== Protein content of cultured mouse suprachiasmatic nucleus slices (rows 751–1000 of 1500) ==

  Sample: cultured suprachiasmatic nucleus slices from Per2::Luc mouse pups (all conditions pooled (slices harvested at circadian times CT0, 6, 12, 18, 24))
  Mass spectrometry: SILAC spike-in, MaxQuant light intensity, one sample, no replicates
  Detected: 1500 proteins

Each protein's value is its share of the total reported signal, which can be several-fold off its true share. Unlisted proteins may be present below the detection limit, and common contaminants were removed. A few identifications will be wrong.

Ak3 (GTP:AMP phosphotransferase AK3, mitochondrial) [Q9WTP7]: 0.015%; Fkbp2 (Peptidyl-prolyl cis-trans isomerase FKBP2) [P45878]: 0.015%; Anp32b (Acidic leucine-rich nuclear phosphoprotein 32 family member B) [Q9EST5]: 0.015%; Pccb (Propionyl-CoA carboxylase beta chain, mitochondrial) [Q99MN9]: 0.015%; Hmgcl (Hydroxymethylglutaryl-CoA lyase, mitochondrial) [P38060]: 0.015%; Farsb (Phenylalanine--tRNA ligase beta subunit) [Q9WUA2]: 0.014%; Lasp1 (LIM and SH3 domain protein 1) [Q61792]: 0.014%; Slc2a1 (Solute carrier family 2, facilitated glucose transporter member 1) [P17809]: 0.014%; Eif2s1 (Eukaryotic translation initiation factor 2 subunit 1) [Q6ZWX6]: 0.014%; Ptbp2 (Polypyrimidine tract-binding protein 2) [Q91Z31]: 0.014%; Scamp1 (Secretory carrier-associated membrane protein 1) [Q8K021]: 0.014%; Flnc (Filamin-C) [Q8VHX6]: 0.014%; Sar1a (Small COPII coat GTPase SAR1A) [P36536]: 0.014%; Gusb (Beta-glucuronidase) [P12265]: 0.014%.
Vps29 (Vacuolar protein sorting-associated protein 29) [Q9QZ88]: 0.014%; Rala/Ralb (Ras-related protein Ral-A) [P63321]: 0.014%; Plbd2 (Putative phospholipase B-like 2) [Q3TCN2]: 0.014%; Clic4 (Chloride intracellular channel protein 4) [Q9QYB1]: 0.014%; Aldh9a1 (4-trimethylaminobutyraldehyde dehydrogenase) [Q9JLJ2]: 0.014%; Usp9x (Ubiquitin carboxyl-terminal hydrolase 9X) [P70398]: 0.014%; Copa (Coatomer subunit alpha) [Q8CIE6]: 0.014%; Stam (Signal transducing adapter molecule 1) [P70297]: 0.014%; Ak2 (Adenylate kinase 2, mitochondrial) [Q9WTP6]: 0.014%; Rhog (Rho-related GTP-binding protein RhoG) [P84096]: 0.014%; Hibch (3-hydroxyisobutyryl-CoA hydrolase, mitochondrial) [Q8QZS1]: 0.014%; Ndrg3 (Protein NDRG3) [Q9QYF9]: 0.014%; Tmed9 (Transmembrane emp24 domain-containing protein 9) [Q99KF1]: 0.014%; Septin8 (Septin-8) [Q8CHH9]: 0.014%.
Eif2s3x/Eif2s3y (Eukaryotic translation initiation factor 2 subunit 3, X-linked) [Q9Z0N1]: 0.014%; Khdrbs1 (KH domain-containing, RNA-binding, signal transduction-associated protein 1) [Q60749]: 0.014%; Lrp1 (Prolow-density lipoprotein receptor-related protein 1) [Q91ZX7]: 0.014%; Grb2 (Growth factor receptor-bound protein 2) [Q60631]: 0.014%; Hdhd2 (Haloacid dehalogenase-like hydrolase domain-containing protein 2) [Q3UGR5]: 0.014%; Ckap4 (Cytoskeleton-associated protein 4) [Q8BMK4]: 0.014%; Caprin1 (Caprin-1) [Q60865]: 0.014%; Copb1 (Coatomer subunit beta) [Q9JIF7]: 0.014%; Get3 (ATPase GET3) [O54984]: 0.014%; Ppp2r2a/Ppp2r2d (Serine/threonine-protein phosphatase 2A 55 kDa regulatory subunit B alpha isoform) [Q6P1F6]: 0.014%; Prodh (Proline dehydrogenase 1, mitochondrial) [Q9WU79]: 0.014%; Ttn (Titin) [A2ASS6]: 0.014%; Ilf3 (Interleukin enhancer-binding factor 3) [Q9Z1X4]: 0.013%; Pcmt1 (Protein-L-isoaspartate(D-aspartate) O-methyltransferase) [P23506]: 0.013%.
Cops3 (COP9 signalosome complex subunit 3) [O88543]: 0.013%; Lgals3bp (Galectin-3-binding protein) [Q07797]: 0.013%; Cadm4 (Cell adhesion molecule 4) [Q8R464]: 0.013%; Gng4 (Guanine nucleotide-binding protein G(I)/G(S)/G(O) subunit gamma-4) [P50153]: 0.013%; Arpc1a (Actin-related protein 2/3 complex subunit 1A) [Q9R0Q6]: 0.013%; Dnm3 (Dynamin-3) [Q8BZ98]: 0.013%; Rps27l/Rps27 (Small ribosomal subunit protein eS27-like) [Q6ZWY3]: 0.013%; Rps23 (Small ribosomal subunit protein uS12) [P62267]: 0.013%; Cryz (Quinone oxidoreductase) [P47199]: 0.013%; Mthfd1 (C-1-tetrahydrofolate synthase, cytoplasmic) [Q922D8]: 0.013%; Por (NADPH--cytochrome P450 reductase) [P37040]: 0.013%; Cyfip1 (Cytoplasmic FMR1-interacting protein 1) [Q7TMB8]: 0.013%; Elob (Elongin-B) [P62869]: 0.013%; Ube2l3 (Ubiquitin-conjugating enzyme E2 L3) [P68037]: 0.013%.
Myef2 (Myelin expression factor 2) [Q8C854]: 0.013%; Slc6a1 (Sodium- and chloride-dependent GABA transporter 1) [P31648]: 0.013%; Stoml2 (Stomatin-like protein 2, mitochondrial) [Q99JB2]: 0.013%; Ppid (Peptidyl-prolyl cis-trans isomerase D) [Q9CR16]: 0.013%; Txnl1 (Thioredoxin-like protein 1) [Q8CDN6]: 0.013%; Eif3c (Eukaryotic translation initiation factor 3 subunit C) [Q8R1B4]: 0.013%; Adprh (ADP-ribosylhydrolase ARH1) [P54923]: 0.013%; Ndufb3 (NADH dehydrogenase [ubiquinone] 1 beta subcomplex subunit 3) [Q9CQZ6]: 0.013%; Cops8 (COP9 signalosome complex subunit 8) [Q8VBV7]: 0.013%; Ruvbl1 (RuvB-like 1) [P60122]: 0.013%; Psmc6 (26S proteasome regulatory subunit 10B) [P62334]: 0.013%; Anxa7 (Annexin A7) [Q07076]: 0.013%; Serpinc1 (Antithrombin-III) [P32261]: 0.013%; Rbbp4 (Histone-binding protein RBBP4) [Q60972]: 0.013%.
Hars1 (Histidine--tRNA ligase, cytoplasmic) [Q61035]: 0.013%; Prxl2a (Peroxiredoxin-like 2A) [Q9CYH2]: 0.013%; Slc2a13 (Proton myo-inositol cotransporter) [Q3UHK1]: 0.013%; Etfdh (Electron transfer flavoprotein-ubiquinone oxidoreductase, mitochondrial) [Q921G7]: 0.012%; Cox5b (Cytochrome c oxidase subunit 5B, mitochondrial) [P19536]: 0.012%; Cd47 (Leukocyte surface antigen CD47) [Q61735]: 0.012%; Rps7 (Small ribosomal subunit protein eS7) [P62082]: 0.012%; Fkbp4 (Peptidyl-prolyl cis-trans isomerase FKBP4) [P30416]: 0.012%; Snx1 (Sorting nexin-1) [Q9WV80]: 0.012%; Acss1 (Acetyl-coenzyme A synthetase 2-like, mitochondrial) [Q99NB1]: 0.012%; Gmps (GMP synthase [glutamine-hydrolyzing]) [Q3THK7]: 0.012%; Xpo1 (Exportin-1) [Q6P5F9]: 0.012%; Hsdl2 (Hydroxysteroid dehydrogenase-like protein 2) [Q2TPA8]: 0.012%; Ppt1 (Palmitoyl-protein thioesterase 1) [O88531]: 0.012%.
Psmc4 (26S proteasome regulatory subunit 6B) [P54775]: 0.012%; Eif3e (Eukaryotic translation initiation factor 3 subunit E) [P60229]: 0.012%; Pfkl (ATP-dependent 6-phosphofructokinase, liver type) [P12382]: 0.012%; Alcam (CD166 antigen) [Q61490]: 0.012%; Arhgap1 (Rho GTPase-activating protein 1) [Q5FWK3]: 0.012%; Map2k1 (Dual specificity mitogen-activated protein kinase kinase 1) [P31938]: 0.012%; Glg1 (Golgi apparatus protein 1) [Q61543]: 0.012%; Vcl (Vinculin) [Q64727]: 0.012%; Arl6ip5 (PRA1 family protein 3) [Q8R5J9]: 0.012%; S100a13 (Protein S100-A13) [P97352]: 0.012%; Nars1 (Asparagine--tRNA ligase, cytoplasmic) [Q8BP47]: 0.012%; Nrcam (Neuronal cell adhesion molecule) [Q810U4]: 0.012%; Ppp3ca/Ppp3cb (Protein phosphatase 3 catalytic subunit alpha) [P63328]: 0.012%; Nipsnap1 (Protein NipSnap homolog 1) [O55125]: 0.012%.
Glipr2 (Golgi-associated plant pathogenesis-related protein 1) [Q9CYL5]: 0.012%; Rbm3 (RNA-binding protein 3) [O89086]: 0.012%; Tmpo (Lamina-associated polypeptide 2, isoforms beta/delta/epsilon/gamma) [Q61029]: 0.012%; Ipo7 (Importin-7) [Q9EPL8]: 0.012%; Lmnb2 (Lamin-B2) [P21619]: 0.012%; S100b (Protein S100-B) [P50114]: 0.012%; Vsnl1 (Visinin-like protein 1) [P62761]: 0.012%; S100a1 (Protein S100-A1) [P56565]: 0.012%; Pdcd6 (Programmed cell death protein 6) [P12815]: 0.012%; Ndufb4 (NADH dehydrogenase [ubiquinone] 1 beta subcomplex subunit 4) [Q9CQC7]: 0.012%; Cadm2 (Cell adhesion molecule 2) [Q8BLQ9]: 0.012%; Dhx15 (ATP-dependent RNA helicase DHX15) [O35286]: 0.012%; Psme1 (Proteasome activator complex subunit 1) [P97371]: 0.012%; Prkar2b (cAMP-dependent protein kinase type II-beta regulatory subunit) [P31324]: 0.012%.
Rpl18a (Large ribosomal subunit protein eL20) [P62717]: 0.012%; H2-D1/H2-Q10/H2-Q8/… (H-2 class I histocompatibility antigen, D-B alpha chain) [P01899]: 0.011%; Copb2 (Coatomer subunit beta') [O55029]: 0.011%; Cfl2 (Cofilin-2) [P45591]: 0.011%; Cops4 (COP9 signalosome complex subunit 4) [O88544]: 0.011%; Mecp2 (Methyl-CpG-binding protein 2) [Q9Z2D6]: 0.011%; Rab3b (Ras-related protein Rab-3B) [Q9CZT8]: 0.011%; Pacsin1 (Protein kinase C and casein kinase substrate in neurons protein 1) [Q61644]: 0.011%; Aqp4 (Aquaporin-4) [P55088]: 0.011%; Prpsap2 (Phosphoribosyl pyrophosphate synthase-associated protein 2) [Q8R574]: 0.011%; Plpbp (Pyridoxal phosphate homeostasis protein) [Q9Z2Y8]: 0.011%; Rars1 (Arginine--tRNA ligase, cytoplasmic) [Q9D0I9]: 0.011%; Gnaz (Guanine nucleotide-binding protein G(z) subunit alpha) [O70443]: 0.011%; Myo6 (Unconventional myosin-VI) [Q64331]: 0.011%.
Erp44 (Endoplasmic reticulum resident protein 44) [Q9D1Q6]: 0.011%; Hnrnph2 (Heterogeneous nuclear ribonucleoprotein H2) [P70333]: 0.011%; Eif3f (Eukaryotic translation initiation factor 3 subunit F) [Q9DCH4]: 0.011%; Psap (Prosaposin) [Q61207]: 0.011%; Pdhx (Pyruvate dehydrogenase protein X component, mitochondrial) [Q8BKZ9]: 0.011%; Kpna4 (Importin subunit alpha-3) [O35343]: 0.011%; Septin3 (Neuronal-specific septin-3) [Q9Z1S5]: 0.011%; Hacd3 (Very-long-chain (3R)-3-hydroxyacyl-CoA dehydratase 3) [Q8K2C9]: 0.011%; Sirt2 (NAD-dependent protein deacetylase sirtuin-2) [Q8VDQ8]: 0.011%; Ppa1 (Inorganic pyrophosphatase) [Q9D819]: 0.011%; Fubp1 (Far upstream element-binding protein 1) [Q91WJ8]: 0.011%; Ddah1 (N(G),N(G)-dimethylarginine dimethylaminohydrolase 1) [Q9CWS0]: 0.011%; Sae1 (SUMO-activating enzyme subunit 1) [Q9R1T2]: 0.011%; Dync1li1 (Cytoplasmic dynein 1 light intermediate chain 1) [Q8R1Q8]: 0.011%.
Gna13 (Guanine nucleotide-binding protein subunit alpha-13) [P27601]: 0.011%; Psmb2 (Proteasome subunit beta type-2) [Q9R1P3]: 0.011%; Dbnl (Drebrin-like protein) [Q62418]: 0.011%; Sec23a (Protein transport protein Sec23A) [Q01405]: 0.011%; Map1lc3a (Microtubule-associated protein 1 light chain 3 alpha) [Q91VR7]: 0.011%; Alyref/Alyref2 (THO complex subunit 4) [O08583]: 0.011%; Sh3bgrl (Adapter Sh3bgrl) [Q9JJU8]: 0.01%; Cpt2 (Carnitine O-palmitoyltransferase 2, mitochondrial) [P52825]: 0.01%; Tst (Thiosulfate sulfurtransferase) [P52196]: 0.01%; Prkaca (cAMP-dependent protein kinase catalytic subunit alpha) [P05132]: 0.01%; Atp6v1f (V-type proton ATPase subunit F) [Q9D1K2]: 0.01%; Txn2 (Thioredoxin, mitochondrial) [P97493]: 0.01%; Ranbp1 (Ran-specific GTPase-activating protein) [P34022]: 0.01%; Rpl36 (Large ribosomal subunit protein eL36) [P47964]: 0.01%.
Camk2a (Calcium/calmodulin-dependent protein kinase type II subunit alpha) [P11798]: 0.01%; Psmd12 (26S proteasome non-ATPase regulatory subunit 12) [Q9D8W5]: 0.01%; Cmpk2 (UMP-CMP kinase 2, mitochondrial) [Q3U5Q7]: 0.01%; Sec13 (Protein SEC13 homolog) [Q9D1M0]: 0.01%; Tpp1 (Tripeptidyl-peptidase 1) [O89023]: 0.01%; Acot11 (Acyl-coenzyme A thioesterase 11) [Q8VHQ9]: 0.01%; Eci2 (Enoyl-CoA delta isomerase 2) [Q9WUR2]: 0.01%; Uba2 (SUMO-activating enzyme subunit 2) [Q9Z1F9]: 0.01%; Gdap1l1 (Ganglioside-induced differentiation-associated protein 1-like 1) [Q8VE33]: 0.01%; Qki (KH domain-containing RNA-binding protein QKI) [Q9QYS9]: 0.01%; Fam98b (Protein FAM98B) [Q80VD1]: 0.01%; Ptpa (Serine/threonine-protein phosphatase 2A activator) [P58389]: 0.0099%; Dcaf7 (DDB1- and CUL4-associated factor 7) [P61963]: 0.0099%; Emc8 (ER membrane protein complex subunit 8) [O70378]: 0.0099%.
Ncdn (Neurochondrin) [Q9Z0E0]: 0.0099%; Crip2 (Cysteine-rich protein 2) [Q9DCT8]: 0.0099%; Ptprn2 (Receptor-type tyrosine-protein phosphatase N2) [P80560]: 0.0099%; Psmc1 (26S proteasome regulatory subunit 4) [P62192]: 0.0099%; Cacybp (Calcyclin-binding protein) [Q9CXW3]: 0.0098%; Eif3l (Eukaryotic translation initiation factor 3 subunit L) [Q8QZY1]: 0.0098%; Psmd6 (26S proteasome non-ATPase regulatory subunit 6) [Q99JI4]: 0.0098%; Ndufb9 (NADH dehydrogenase [ubiquinone] 1 beta subcomplex subunit 9) [Q9CQJ8]: 0.0098%; Tomm22 (Mitochondrial import receptor subunit TOM22 homolog) [Q9CPQ3]: 0.0097%; Ndufa13 (NADH dehydrogenase [ubiquinone] 1 alpha subcomplex subunit 13) [Q9ERS2]: 0.0097%; Rcn2 (Reticulocalbin-2) [Q8BP92]: 0.0097%; Mlc1 (Membrane protein MLC1) [Q8VHK5]: 0.0097%; Naxd (ATP-dependent (S)-NAD(P)H-hydrate dehydratase) [Q9CZ42]: 0.0097%; Ifit3 (Interferon-induced protein with tetratricopeptide repeats 3) [Q64345]: 0.0097%.
Nutf2 (Nuclear transport factor 2) [P61971]: 0.0097%; Ube2k (Ubiquitin-conjugating enzyme E2 K) [P61087]: 0.0096%; Ampd3 (AMP deaminase 3) [O08739]: 0.0096%; Nptn (Neuroplastin) [P97300]: 0.0095%; Paics (Bifunctional phosphoribosylaminoimidazole carboxylase/phosphoribosylaminoimidazole succinocarboxamide synthetase) [Q9DCL9]: 0.0095%; Ewsr1 (RNA-binding protein EWS) [Q61545]: 0.0095%; Trap1 (Heat shock protein 75 kDa, mitochondrial) [Q9CQN1]: 0.0094%; Ndufv2 (NADH dehydrogenase [ubiquinone] flavoprotein 2, mitochondrial) [Q9D6J6]: 0.0094%; Ndufa7 (NADH dehydrogenase [ubiquinone] 1 alpha subcomplex subunit 7) [Q9Z1P6]: 0.0094%; Rab18 (Ras-related protein Rab-18) [P35293]: 0.0094%; Uqcr10 (Cytochrome b-c1 complex subunit 9) [Q8R1I1]: 0.0093%; Ap3d1 (AP-3 complex subunit delta-1) [O54774]: 0.0093%; Tsnax (Translin-associated protein X) [Q9QZE7]: 0.0093%; Ssb (Lupus La protein homolog) [P32067]: 0.0093%.
Dclk1 (Serine/threonine-protein kinase DCLK1) [Q9JLM8]: 0.0092%; Mapre3 (Microtubule-associated protein RP/EB family member 3) [Q6PER3]: 0.0092%; Dbt (Lipoamide acyltransferase component of branched-chain alpha-keto acid dehydrogenase complex, mitochondrial) [P53395]: 0.0092%; Anp32e (Acidic leucine-rich nuclear phosphoprotein 32 family member E) [P97822]: 0.0092%; Dnaja1 (DnaJ homolog subfamily A member 1) [P63037]: 0.0091%; Dusp3 (Dual specificity protein phosphatase 3) [Q9D7X3]: 0.0091%; Mtco2 (Cytochrome c oxidase subunit 2) [P00405]: 0.0091%; Aldh4a1 (Delta-1-pyrroline-5-carboxylate dehydrogenase, mitochondrial) [Q8CHT0]: 0.0091%; Hsdl1 (Inactive hydroxysteroid dehydrogenase-like protein 1) [Q8BTX9]: 0.0091%; Bpnt1 (3'(2'),5'-bisphosphate nucleotidase 1) [Q9Z0S1]: 0.0091%; Cenpv (Centromere protein V) [Q9CXS4]: 0.009%; Ddx6 (Probable ATP-dependent RNA helicase DDX6) [P54823]: 0.009%; Mapre1 (Microtubule-associated protein RP/EB family member 1) [Q61166]: 0.009%; Arcn1 (Coatomer subunit delta) [Q5XJY5]: 0.009%.
Ykt6 (Synaptobrevin homolog YKT6) [Q9CQW1]: 0.009%; Serpinb6 (Serpin B6) [Q60854]: 0.009%; Acat2 (Acetyl-CoA acetyltransferase, cytosolic) [Q8CAY6]: 0.009%; Clasp2/Clasp1 (CLIP-associating protein 2) [Q8BRT1]: 0.0089%; Tecr (Very-long-chain enoyl-CoA reductase) [Q9CY27]: 0.0089%; Nop56 (Nucleolar protein 56) [Q9D6Z1]: 0.0089%; Naga (Alpha-N-acetylgalactosaminidase) [Q9QWR8]: 0.0088%; Nmt1 (Glycylpeptide N-tetradecanoyltransferase 1) [O70310]: 0.0088%; Cds2 (Phosphatidate cytidylyltransferase 2) [Q99L43]: 0.0088%; Adsl (Adenylosuccinate lyase) [P54822]: 0.0088%; Kpna3 (Importin subunit alpha-4) [O35344]: 0.0088%; Napg (Gamma-soluble NSF attachment protein) [Q9CWZ7]: 0.0088%; Nudc (Nuclear migration protein nudC) [O35685]: 0.0087%; Ppme1 (Protein phosphatase methylesterase 1) [Q8BVQ5]: 0.0087%.
Xpnpep1 (Xaa-Pro aminopeptidase 1) [Q6P1B1]: 0.0087%; Snap47 (Synaptosomal-associated protein 47) [Q8R570]: 0.0087%; Hdgfl3 (Hepatoma-derived growth factor-related protein 3) [Q9JMG7]: 0.0087%; Copg1 (Coatomer subunit gamma-1) [Q9QZE5]: 0.0087%; Wars1 (Tryptophan--tRNA ligase, cytoplasmic) [P32921]: 0.0086%; Camk2g (Calcium/calmodulin-dependent protein kinase type II subunit gamma) [Q923T9]: 0.0086%; Plxnb2 (Plexin-B2) [B2RXS4]: 0.0086%; Ybx1 (Y-box-binding protein 1) [P62960]: 0.0086%; Macf1 (Microtubule-actin cross-linking factor 1, isoforms 1/2/3/4) [Q9QXZ0]: 0.0086%; Blmh (Bleomycin hydrolase) [Q8R016]: 0.0085%; Spr (Sepiapterin reductase) [Q64105]: 0.0085%; Txndc12 (Thioredoxin domain-containing protein 12) [Q9CQU0]: 0.0085%; Sgsm1 (Small G protein signaling modulator 1) [Q8BPQ7]: 0.0085%; Surf4 (Surfeit locus protein 4) [Q64310]: 0.0085%.
Ctnna2 (Catenin alpha-2) [Q61301]: 0.0084%; Prpf8 (Pre-mRNA-processing-splicing factor 8) [Q99PV0]: 0.0084%; Pde2a (cGMP-dependent 3',5'-cyclic phosphodiesterase) [Q922S4]: 0.0084%; Tmed2 (Transmembrane emp24 domain-containing protein 2) [Q9R0Q3]: 0.0084%; Mars1 (Methionine--tRNA ligase, cytoplasmic) [Q68FL6]: 0.0083%; Ahcyl2 (Putative adenosylhomocysteinase 3) [Q68FL4]: 0.0083%; Dnaja2 (DnaJ homolog subfamily A member 2) [Q9QYJ0]: 0.0083%; Ndufa8 (NADH dehydrogenase [ubiquinone] 1 alpha subcomplex subunit 8) [Q9DCJ5]: 0.0083%; Plcd1 (1-phosphatidylinositol 4,5-bisphosphate phosphodiesterase delta-1) [Q8R3B1]: 0.0083%; Acot13 (Acyl-coenzyme A thioesterase 13) [Q9CQR4]: 0.0083%; Stat3 (Signal transducer and activator of transcription 3) [P42227]: 0.0083%; Gsr (Glutathione reductase, mitochondrial) [P47791]: 0.0083%.